Protein content of wild-type adult mouse retina [1-336 of 3025]

Whole retinas were taken from wild-type C57BL/6 mice of both sexes at roughly seven months of age and analysed by label-free proteomics. These animals served as controls for mice lacking the mitochondrial inner-membrane protease YME1L throughout the nervous system, a loss that causes mitochondrial fragmentation and an interferon-type inflammatory response in the retina.

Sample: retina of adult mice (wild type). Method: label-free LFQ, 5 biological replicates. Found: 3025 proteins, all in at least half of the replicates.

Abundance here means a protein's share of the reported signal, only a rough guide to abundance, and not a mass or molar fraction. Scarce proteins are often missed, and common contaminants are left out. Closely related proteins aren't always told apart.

gene name	protein name	amount (%)
Eno1	Alpha-enolase	3.4
H4c1	Histone H4	2.3
Gapdh	Glyceraldehyde-3-phosphate dehydrogenase	2.3
Pkm	Pyruvate kinase PKM	2.2
Sag	S-arrestin	1.9
H2bc18	Histone H2B type 2-B	1.9
H1-4	Histone H1.4	1.5
Aldoa	Fructose-bisphosphate aldolase A	1.4
H3-3a/H3-5	Histone H3.3	1.4
Pgk1	Phosphoglycerate kinase 1	1.3
Ckb	Creatine kinase B-type	1.3
Atp5f1b	ATP synthase F(1) complex catalytic subunit beta, mitochondrial	1.2
Tubb4b	Tubulin beta-4B chain	1.2
Tpi1	Triosephosphate isomerase	1.1
Vim	Vimentin	1
H2ac12/Hist1h2af/H2ac25/…	Histone H2A type 1-H	1
Atp1a3	Sodium/potassium-transporting ATPase subunit alpha-3	1
Actg1	Actin, cytoplasmic 2	0.99
Tuba1a/Tuba3a	Tubulin alpha-1A chain	0.97
Hspa8	Heat shock cognate 71 kDa protein	0.89
Atp5f1a	ATP synthase F(1) complex subunit alpha, mitochondrial	0.87
Pgam1	Phosphoglycerate mutase 1	0.77
Glul	Glutamine synthetase	0.76
Ldha	L-lactate dehydrogenase A chain	0.75
Gpi	Glucose-6-phosphate isomerase	0.66
Sptan1	Spectrin alpha chain, non-erythrocytic 1	0.63
Dpysl2	Dihydropyrimidinase-related protein 2	0.62
Hsp90aa1	Heat shock protein HSP 90-alpha	0.62
Hnrnpa2b1	Heterogeneous nuclear ribonucleoproteins A2/B1	0.59
Ppia	Peptidyl-prolyl cis-trans isomerase A	0.58
Mdh2	Malate dehydrogenase, mitochondrial	0.54
Gnb1	Guanine nucleotide-binding protein G(I)/G(S)/G(T) subunit beta-1	0.54
Slc25a4	ADP/ATP translocase 1	0.52
Stxbp1	Syntaxin-binding protein 1	0.52
Tkt	Transketolase	0.51
Ca2	Carbonic anhydrase 2	0.49
Gngt1	Guanine nucleotide-binding protein G(T) subunit gamma-T1	0.45
Ncam1	Neural cell adhesion molecule 1	0.43
Lmnb1	Lamin-B1	0.4
Rlbp1	Retinaldehyde-binding protein 1	0.4
Gnat1	Guanine nucleotide-binding protein G(t) subunit alpha-1	0.39
Vdac1	Non-selective voltage-gated ion channel VDAC1	0.39
Hmgb1	High mobility group protein B1	0.39
H3c2	Histone H3.2	0.38
Epb41l2	Band 4.1-like protein 2	0.38
Sptbn1	Spectrin beta chain, non-erythrocytic 1	0.38
Calm1	Calmodulin	0.35
Nsf	Vesicle-fusing ATPase	0.35
Hnrnpa3	Heterogeneous nuclear ribonucleoprotein A3	0.34
Eef1a1	Elongation factor 1-alpha 1	0.34
Ywhae	14-3-3 protein epsilon	0.34
Tubb5	Tubulin beta-5 chain	0.33
Hnrnpu	Heterogeneous nuclear ribonucleoprotein U	0.33
H1-3	Histone H1.3	0.33
Mdh1	Malate dehydrogenase, cytoplasmic	0.32
Hnrnpk	Heterogeneous nuclear ribonucleoprotein K	0.32
Hmgb2	High mobility group protein B2	0.32
Crocc	Rootletin	0.32
Aco2	Aconitate hydratase, mitochondrial	0.31
Hnrnpa1	Heterogeneous nuclear ribonucleoprotein A1	0.3
Prdx6	Peroxiredoxin-6	0.3
Pebp1	Phosphatidylethanolamine-binding protein 1	0.28
Eno2	Gamma-enolase	0.27
Dnm1	Dynamin-1	0.26
Hspd1	60 kDa heat shock protein, mitochondrial	0.26
Got2	Aspartate aminotransferase, mitochondrial	0.25
Ywhaz	14-3-3 protein zeta/delta	0.25
Map1b	Microtubule-associated protein 1B	0.25
Vcp	Transitional endoplasmic reticulum ATPase	0.25
Cltc	Clathrin heavy chain 1	0.25
Hbb-b1	Hemoglobin subunit beta-1	0.25
Macroh2a1	Core histone macro-H2A.1	0.24
Gatad2a	Transcriptional repressor p66 alpha	0.24
Taldo1	Transaldolase	0.24
H1-1	Histone H1.1	0.23
Got1	Aspartate aminotransferase, cytoplasmic	0.23
H1-2	Histone H1.2	0.23
Syt1	Synaptotagmin-1	0.23
Aldoc	Fructose-bisphosphate aldolase C	0.22
Gstp1/Gstp2	Glutathione S-transferase P 1	0.22
Sfpq	Splicing factor, proline- and glutamine-rich	0.22
Ncl	Nucleolin	0.22
Atp6v1a	V-type proton ATPase catalytic subunit A	0.22
H2az2/H2az1	Histone H2A.V	0.21
Sncb	Beta-synuclein	0.21
Matr3	Matrin-3	0.21
Hk1	Hexokinase-1	0.21
Uba1	Ubiquitin-like modifier-activating enzyme 1	0.21
Hnrnpl	Heterogeneous nuclear ribonucleoprotein L	0.2
Atp5pd	ATP synthase peripheral stalk subunit d, mitochondrial	0.19
Dync1h1	Cytoplasmic dynein 1 heavy chain 1	0.19
Park7	Parkinson disease protein 7 homolog	0.19
Basp1	Brain acid soluble protein 1	0.18
Gnao1	Guanine nucleotide-binding protein G(o) subunit alpha	0.18
Hnrnpd	Heterogeneous nuclear ribonucleoprotein D0	0.18
Atp6v1b2	V-type proton ATPase subunit B, brain isoform	0.18
Hspa1b	Heat shock 70 kDa protein 1B	0.18
H1-5	Histone H1.5	0.18
Tubb2a	Tubulin beta-2A chain	0.17
Pdc	Phosducin	0.17
Mecp2	Methyl-CpG-binding protein 2	0.17
Dpysl3	Dihydropyrimidinase-related protein 3	0.17
Psip1	PC4 and SFRS1-interacting protein	0.17
Atp5po	ATP synthase peripheral stalk subunit OSCP, mitochondrial	0.16
Hnrnpm	Heterogeneous nuclear ribonucleoprotein M	0.16
H1-0	Histone H1.0	0.16
Atp1a1	Sodium/potassium-transporting ATPase subunit alpha-1	0.16
Crybb2	Beta-crystallin B2	0.16
Alb	Albumin	0.15
Hsp90ab1	Heat shock protein HSP 90-beta	0.15
Gdi1	Rab GDP dissociation inhibitor alpha	0.15
Rbp3	Retinol-binding protein 3	0.15
Map4	Microtubule-associated protein 4	0.14
Tcp1	T-complex protein 1 subunit alpha	0.14
Hnrnph1	Heterogeneous nuclear ribonucleoprotein H	0.14
Cfl1	Cofilin-1	0.14
Dbi	Acyl-CoA-binding protein	0.14
Nono	Non-POU domain-containing octamer-binding protein	0.14
Hp1bp3	Heterochromatin protein 1-binding protein 3	0.14
Cs	Citrate synthase, mitochondrial	0.14
Ldhb	L-lactate dehydrogenase B chain	0.14
Pdia3	Protein disulfide-isomerase A3	0.13
Ckmt1	Creatine kinase U-type, mitochondrial	0.13
Prdx5	Peroxiredoxin-5, mitochondrial	0.13
Anp32a	Acidic leucine-rich nuclear phosphoprotein 32 family member A	0.13
Mif	Macrophage migration inhibitory factor	0.13
Ddx5	Probable ATP-dependent RNA helicase DDX5	0.13
Glo1	Lactoylglutathione lyase	0.13
Hspa5	Endoplasmic reticulum chaperone BiP	0.13
Cox5a	Cytochrome c oxidase subunit 5A, mitochondrial	0.13
Hist2h2aa1/H2ac20	Histone H2A type 2-A	0.13
Uchl1	Ubiquitin carboxyl-terminal hydrolase isozyme L1	0.13
Atp1b2	Sodium/potassium-transporting ATPase subunit beta-2	0.13
Uqcrc2	Cytochrome b-c1 complex subunit 2, mitochondrial	0.12
Pcbp1	Poly(rC)-binding protein 1	0.12
Sod1	Superoxide dismutase [Cu-Zn]	0.12
Rcvrn	Recoverin	0.12
Nme1	Nucleoside diphosphate kinase A	0.12
Atp6v1e1	V-type proton ATPase subunit E 1	0.11
Stip1	Stress-induced-phosphoprotein 1	0.11
Pacsin1	Protein kinase C and casein kinase substrate in neurons protein 1	0.11
Cse1l	Exportin-2	0.11
Hnrnpc	Heterogeneous nuclear ribonucleoproteins C1/C2	0.11
Eef2	Elongation factor 2	0.11
Ddah1	N(G),N(G)-dimethylarginine dimethylaminohydrolase 1	0.11
Ran	GTP-binding nuclear protein Ran	0.11
Guk1	Guanylate kinase	0.11
Ppa1	Inorganic pyrophosphatase	0.11
Khsrp	Far upstream element-binding protein 2	0.11
Prdx2	Peroxiredoxin-2	0.11
Hspa9	Stress-70 protein, mitochondrial	0.11
Rtn4	Reticulon-4	0.11
Dpysl4	Dihydropyrimidinase-related protein 4	0.11
Impdh1	Inosine-5'-monophosphate dehydrogenase 1	0.11
Calb2	Calretinin	0.11
Sod2	Superoxide dismutase [Mn], mitochondrial	0.1
Lmnb2	Lamin-B2	0.1
Stx1b	Syntaxin-1B	0.1
Fam169a	Soluble lamin-associated protein of 75 kDa	0.1
Anp32e	Acidic leucine-rich nuclear phosphoprotein 32 family member E	0.1
Atp6v0a1	V-type proton ATPase 116 kDa subunit a 1	0.099
Dld	Dihydrolipoyl dehydrogenase, mitochondrial	0.099
Pfkl	ATP-dependent 6-phosphofructokinase, liver type	0.099
Immt	MICOS complex subunit Mic60	0.098
Ywhab	14-3-3 protein beta/alpha	0.098
Slc12a5	Solute carrier family 12 member 5	0.097
Grk1	Rhodopsin kinase GRK1	0.097
Map6	Microtubule-associated protein 6	0.096
Uqcrc1	Cytochrome b-c1 complex subunit 1, mitochondrial	0.096
Fus	RNA-binding protein FUS	0.096
Ddx39b	Spliceosome RNA helicase Ddx39b	0.095
Hspa4	Heat shock 70 kDa protein 4	0.095
Acly	ATP-citrate synthase	0.094
Slc25a5	ADP/ATP translocase 2	0.093
Canx	Calnexin	0.093
Hdgfl3	Hepatoma-derived growth factor-related protein 3	0.092
Prdx1	Peroxiredoxin-1	0.091
Cryaa	Alpha-crystallin A chain	0.091
Hsp90b1	Endoplasmin	0.091
Rbmxl1	RNA binding motif protein, X-linked-like-1	0.091
Calr	Calreticulin	0.091
Actn4	Alpha-actinin-4	0.09
Vamp2	Vesicle-associated membrane protein 2	0.09
Vdac2	Non-selective voltage-gated ion channel VDAC2	0.089
Cox6a1	Cytochrome c oxidase subunit 6A1, mitochondrial	0.089
Atp1b1	Sodium/potassium-transporting ATPase subunit beta-1	0.088
Ank2	Ankyrin-2	0.088
Hspa4l	Heat shock 70 kDa protein 4L	0.088
Tma7	Translation machinery-associated protein 7	0.088
Ywhag	14-3-3 protein gamma	0.087
Cox4i1	Cytochrome c oxidase subunit 4 isoform 1, mitochondrial	0.087
Glud1	Glutamate dehydrogenase 1, mitochondrial	0.087
Actc1/Acta1	Actin, alpha cardiac muscle 1	0.087
Myef2	Myelin expression factor 2	0.087
Map2	Microtubule-associated protein 2	0.086
Camk2d	Calcium/calmodulin-dependent protein kinase type II subunit delta	0.086
Hdgf	Hepatoma-derived growth factor	0.085
Hmga1	High mobility group protein HMG-I/HMG-Y	0.085
H2bu2/H2bc26	H2B.U histone 2	0.085
Sh3gl2	Endophilin-A1	0.083
Epb41l3	Band 4.1-like protein 3	0.083
Pfkp	ATP-dependent 6-phosphofructokinase, platelet type	0.082
Idh3a	Isocitrate dehydrogenase [NAD] subunit alpha, mitochondrial	0.082
Hspe1	10 kDa heat shock protein, mitochondrial	0.082
Cadm1	Cell adhesion molecule 1	0.081
Npm1	Nucleophosmin	0.081
Septin7	Septin-7	0.08
Cplx4	Complexin-4	0.08
Mpp2	MAGUK p55 subfamily member 2	0.079
Hnrnpab	Heterogeneous nuclear ribonucleoprotein A/B	0.079
P4hb	Protein disulfide-isomerase	0.078
Snap25	Synaptosomal-associated protein 25	0.078
Cct3	T-complex protein 1 subunit gamma	0.077
Cct5	T-complex protein 1 subunit epsilon	0.076
Hibadh	3-hydroxyisobutyrate dehydrogenase, mitochondrial	0.076
Stx3	Syntaxin-3	0.076
Fh	Fumarate hydratase, mitochondrial	0.076
Cct6a	T-complex protein 1 subunit zeta	0.076
Tardbp	TAR DNA-binding protein 43	0.075
Hnrnpa0	Heterogeneous nuclear ribonucleoprotein A0	0.074
Cplx3	Complexin-3	0.074
Epb41	Protein 4.1	0.074
Atp5f1c	ATP synthase F(1) complex subunit gamma, mitochondrial	0.074
Ssb	Lupus La protein homolog	0.073
Syn1	Synapsin-1	0.073
Crmp1	Dihydropyrimidinase-related protein 1	0.073
Pgm1	Phosphoglucomutase-1	0.073
Ddx1	ATP-dependent RNA helicase DDX1	0.073
Acat1	Acetyl-CoA acetyltransferase, mitochondrial	0.072
Rpl4	Large ribosomal subunit protein uL4	0.07
Cct2	T-complex protein 1 subunit beta	0.07
Ilf3	Interleukin enhancer-binding factor 3	0.07
Ddah2	Putative hydrolase DDAH2	0.07
Idh1	Isocitrate dehydrogenase [NADP] cytoplasmic	0.069
Cycs	Cytochrome c, somatic	0.069
Rom1	Rod outer segment membrane protein 1	0.069
Cct8	T-complex protein 1 subunit theta	0.068
Bsg	Basigin	0.068
Ywhaq	14-3-3 protein theta	0.067
Ddt	D-dopachrome decarboxylase	0.067
Ppp2r1a	Serine/threonine-protein phosphatase 2A 65 kDa regulatory subunit A alpha isoform	0.065
Prph2	Peripherin-2	0.065
Gls	Glutaminase kidney isoform, mitochondrial	0.065
Slc25a3	Solute carrier family 25 member 3	0.065
Crym	Ketimine reductase mu-crystallin	0.065
Tuba1b	Tubulin alpha-1B chain	0.064
Cisd1	CDGSH iron-sulfur domain-containing protein 1	0.064
Tufm	Elongation factor Tu, mitochondrial	0.064
Dlat	Dihydrolipoyllysine-residue acetyltransferase component of pyruvate dehydrogenase complex, mitochondrial	0.064
Dstn	Destrin	0.063
Pabpc1	Polyadenylate-binding protein 1	0.063
Impg1	Interphotoreceptor matrix proteoglycan 1	0.063
Hint1	Adenosine 5'-monophosphoramidase HINT1	0.063
Rab3a	Ras-related protein Rab-3A	0.062
Eef1a2	Elongation factor 1-alpha 2	0.062
Add1	Alpha-adducin	0.062
Srsf1	Serine/arginine-rich splicing factor 1	0.062
Alyref	THO complex subunit 4	0.062
Atp2b2	Plasma membrane calcium-transporting ATPase 2	0.061
Atp5pf	ATP synthase peripheral stalk subunit F6, mitochondrial	0.061
Cadm2	Cell adhesion molecule 2	0.061
Ahcy	Adenosylhomocysteinase	0.061
Wdr1	WD repeat-containing protein 1	0.061
Pfas	Phosphoribosylformylglycinamidine synthase	0.061
Ddx17	Probable ATP-dependent RNA helicase DDX17	0.061
Slc25a12	Electrogenic aspartate/glutamate antiporter SLC25A12, mitochondrial	0.06
Bin1	Myc box-dependent-interacting protein 1	0.06
Rps27a/Ubb/Ubc	Ubiquitin-ribosomal protein eS31 fusion protein	0.06
Abat	4-aminobutyrate aminotransferase, mitochondrial	0.06
Cct4	T-complex protein 1 subunit delta	0.06
Elavl1	ELAV-like protein 1	0.059
Pura	Transcriptional activator protein Pur-alpha	0.059
Aldh1a1	Aldehyde dehydrogenase 1A1	0.059
Ndrg2	Protein NDRG2	0.059
Atp5pb	ATP synthase peripheral stalk subunit b, mitochondrial	0.059
Atp6v1g1	V-type proton ATPase subunit G 1	0.057
Mapt	Microtubule-associated protein tau	0.057
Marcks	Myristoylated alanine-rich C-kinase substrate	0.057
Cox6b1	Cytochrome c oxidase subunit 6B1	0.056
Tubb4a	Tubulin beta-4A chain	0.056
Set	Protein SET	0.056
Npepps	Puromycin-sensitive aminopeptidase	0.056
Purb	Transcriptional regulator protein Pur-beta	0.056
Pde6a	Rod cGMP-specific 3',5'-cyclic phosphodiesterase subunit alpha	0.056
Myh10	Myosin-10	0.056
Rps3	Small ribosomal subunit protein uS3	0.056
Hnrnpf	Heterogeneous nuclear ribonucleoprotein F	0.055
Cand1	Cullin-associated NEDD8-dissociated protein 1	0.055
Cbr1	Carbonyl reductase [NADPH] 1	0.055
Amph	Amphiphysin	0.055
Lmna	Prelamin-A/C	0.055
Cox6c	Cytochrome c oxidase subunit 6C	0.055
Cadps	Calcium-dependent secretion activator 1	0.054
Rtcb	RNA-splicing ligase RtcB homolog	0.054
Suclg1	Succinate--CoA ligase [ADP/GDP-forming] subunit alpha, mitochondrial	0.054
Dctn2	Dynactin subunit 2	0.054
Rplp2	Large ribosomal subunit protein P2	0.054
Tubb3	Tubulin beta-3 chain	0.053
Rps4x	Small ribosomal subunit protein eS4	0.053
Rps7	Small ribosomal subunit protein eS7	0.053
Srsf3	Serine/arginine-rich splicing factor 3	0.053
Atp2b1	Plasma membrane calcium-transporting ATPase 1	0.053
Slc3a2	Amino acid transporter heavy chain SLC3A2	0.053
Ptbp2	Polypyrimidine tract-binding protein 2	0.053
Srsf7	Serine/arginine-rich splicing factor 7	0.052
Dctn1	Dynactin subunit 1	0.052
Pcbp3	Poly(rC)-binding protein 3	0.052
Cryab	Alpha-crystallin B chain	0.052
Synj1	Synaptojanin-1	0.052
Pea15	Astrocytic phosphoprotein PEA-15	0.051
Rpl7	Large ribosomal subunit protein uL30	0.051
Uqcrfs1	Cytochrome b-c1 complex subunit Rieske, mitochondrial	0.051
Arl3	ADP-ribosylation factor-like protein 3	0.051
Trim28	Transcription intermediary factor 1-beta	0.051
Snap91	Clathrin coat assembly protein AP180	0.05
Cndp2	Cytosolic non-specific dipeptidase	0.05
Rps3a	Small ribosomal subunit protein eS1	0.05
Scgn	Secretagogin	0.05
Anxa5	Annexin A5	0.05
Pygb	Glycogen phosphorylase, brain form	0.05
Atp6v1h	V-type proton ATPase subunit H	0.05
Map1a	Microtubule-associated protein 1A	0.049
Sv2a	Synaptic vesicle glycoprotein 2A	0.049
Gatd3	Glutamine amidotransferase-like class 1 domain-containing protein 3, mitochondrial	0.049
Dek	Protein DEK	0.049
Pdxk	Pyridoxal kinase	0.049
Rpl6	Large ribosomal subunit protein eL6	0.049
Ptma	Prothymosin alpha	0.049
Cct7	T-complex protein 1 subunit eta	0.048
Ndufs1	NADH-ubiquinone oxidoreductase 75 kDa subunit, mitochondrial	0.048
Rpsa	Small ribosomal subunit protein uS2	0.048
Gfap	Glial fibrillary acidic protein	0.048
Ak1	Adenylate kinase isoenzyme 1	0.048
Lin7a	Protein lin-7 homolog A	0.047
Kiaa0513	Uncharacterized protein KIAA0513	0.046
Cox5b	Cytochrome c oxidase subunit 5B, mitochondrial	0.046

Glycolytic enzymes such as enolase, GAPDH, pyruvate kinase and aldolase rank near the top, together with rod phototransduction proteins (S-arrestin and the alpha and gamma subunits of rod transducin). Müller glia are represented by glutamine synthetase, retinaldehyde-binding protein 1 and vimentin.